**AABR07016623.1 (Large ribosomal subunit protein eL28), Rattus norvegicus [D3ZEI0]**

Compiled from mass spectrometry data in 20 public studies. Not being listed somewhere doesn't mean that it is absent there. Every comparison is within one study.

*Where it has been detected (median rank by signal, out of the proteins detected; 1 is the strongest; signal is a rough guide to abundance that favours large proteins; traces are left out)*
• NR8383 cells | no. 150 of 6000 (1 study)
• heart primordium | no. 440 of 7200 (1 study)
• primitive heart tube | no. 510 of 7100 (1 study)
• skeletal muscle | no. 420 of 3400 (1 study)
• lung | no. 520 of 5100 (1 study)
• submandibular gland | no. 520 of 4700 (1 study)
• thymus | no. 530 of 3800 (1 study)
• testis | no. 610 of 4400 (2 studies, 410 to 810)
• INS-1E cells | no. 590 of 2500 (1 study)
• neurointermediate lobe of pituitary | no. 1100 of 7000 (1 study)
• heart | no. 970 of 4600 (3 studies, 880 to 2000)
• cardiomyocyte-neuron co-culture | no. 740 of 2500 (1 study)
• kidney tubules | no. 1200 of 5900 (1 study)
• kidney | no. 1100 of 5100 (3 studies, 540 to 4700)
• blood | no. 710 of 1400 (1 study)
• biotube graft | no. 910 of 1600 (1 study)
• brain | no. 1500 of 3000 (2 studies, 1400 to 1500)
• trigeminal ganglion | no. 2200 of 4800 (1 study)
• glomerulus | no. 2800 of 6200 (1 study)
• spinal cord | no. 3600 of 6700 (2 studies, 2700 to 4600)

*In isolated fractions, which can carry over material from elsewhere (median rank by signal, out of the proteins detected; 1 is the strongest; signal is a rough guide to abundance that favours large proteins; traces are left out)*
• liver, microsomes | no. 650 of 5400 (1 study)

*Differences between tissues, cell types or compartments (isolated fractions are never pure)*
• brain vs liver, in Rattus norvegicus: 1.9x lower (n=3)
• kidney vs liver, in Rattus norvegicus: 1.6x lower (n=3)